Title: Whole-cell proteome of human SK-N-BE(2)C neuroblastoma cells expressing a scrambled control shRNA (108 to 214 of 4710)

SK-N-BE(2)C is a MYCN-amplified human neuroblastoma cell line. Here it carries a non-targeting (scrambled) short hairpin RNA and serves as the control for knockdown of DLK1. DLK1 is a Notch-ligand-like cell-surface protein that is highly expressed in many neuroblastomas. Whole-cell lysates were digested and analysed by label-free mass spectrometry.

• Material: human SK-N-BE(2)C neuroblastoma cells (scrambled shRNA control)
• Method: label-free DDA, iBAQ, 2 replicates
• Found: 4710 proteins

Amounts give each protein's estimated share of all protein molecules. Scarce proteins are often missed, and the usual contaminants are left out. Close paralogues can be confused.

• RPL10 [0.17%]
• HNRNPH1 [0.17%]
• HSPA9 [0.17%]
• DPYSL2 [0.17%]
• RPL38 [0.17%]
• RPL27A [0.17%]
• MACROH2A1 [0.17%]
• RPL23A [0.17%]
• RPS17 [0.16%]
• RPL6 [0.16%]
• HSPB1 [0.16%]
• RPL12 [0.16%]
• RPL32 [0.16%]
• RPL21 [0.15%]
• RPS9 [0.15%]
• RPS3 [0.15%]
• PDIA6 [0.15%]
• SNRPE [0.15%]
• RPL30 [0.15%]
• RPLP0/RPLP0P6 [0.15%]
• RPS24 [0.15%]
• SRSF3 [0.15%]
• RPL19 [0.15%]
• RPS16 [0.15%]
• RPL9 [0.15%]
• EEF1A2 [0.14%]
• STMN1 [0.14%]
• SUB1 [0.14%]
• RBP1 [0.14%]
• RPS19 [0.14%]
• RPL18 [0.14%]
• PPIB [0.14%]
• RPS7 [0.14%]
• PCBP2 [0.14%]
• HSP90B1 [0.14%]
• ATP5F1A [0.14%]
• RPS3A [0.14%]
• HSD17B10 [0.13%]
• AHCY [0.13%]
• NONO [0.13%]
• SLC25A6 [0.13%]
• PA2G4 [0.13%]
• MTPN [0.13%]
• RPS4X [0.13%]
• SNRPF [0.13%]
• NACA [0.13%]
• RPL17 [0.13%]
• VDAC1 [0.13%]
• S100A6 [0.13%]
• RPS11 [0.13%]
• RPL27 [0.12%]
• PRDX2 [0.12%]
• UBE2N [0.12%]
• XRCC5 [0.12%]
• ALYREF [0.12%]
• FSCN1 [0.12%]
• PTBP1 [0.12%]
• RPS27 [0.12%]
• SNRPD1 [0.12%]
• TUBA1B/TUBA4A [0.12%]
• RPL8 [0.12%]
• ERH [0.12%]
• RPS15A [0.12%]
• DDT/DDTL [0.12%]
• TMSB4X [0.11%]
• RPL26 [0.11%]
• ST13/ST13P5/ST13P4 [0.11%]
• RPL39P5/RPL39 [0.11%]
• DPY30 [0.11%]
• BANF1 [0.11%]
• RPL11 [0.11%]
• SUMO2 [0.11%]
• TUBB8 [0.11%]
• PHGDH [0.1%]
• CBX3 [0.1%]
• RPS10/RPS10P5 [0.1%]
• PARK7 [0.1%]
• CCT3 [0.1%]
• SNU13 [0.1%]
• PPA1 [0.1%]
• CS [0.1%]
• PTGES3 [0.1%]
• DDX39B [0.098%]
• PHB1 [0.098%]
• HNRNPA3 [0.097%]
• SFPQ [0.097%]
• RPL18A [0.097%]
• XRCC6 [0.097%]
• HNRNPM [0.093%]
• JPT1 [0.091%]
• HNRNPAB [0.091%]
• YWHAB [0.09%]
• DPYSL3 [0.09%]
• NEDD8 [0.09%]
• RPS26/RPS26P11 [0.089%]
• YWHAG [0.088%]
• SNRPG/SNRPGP15 [0.087%]
• RPL3 [0.087%]
• TUBB2A [0.086%]
• CCT8 [0.085%]
• RPS21 [0.085%]
• H1-2 [0.085%]
• EIF4EBP1 [0.084%]
• BOLA2 [0.084%]
• CCT2 [0.084%]
• ACLY [0.084%]
• PHB2 [0.084%]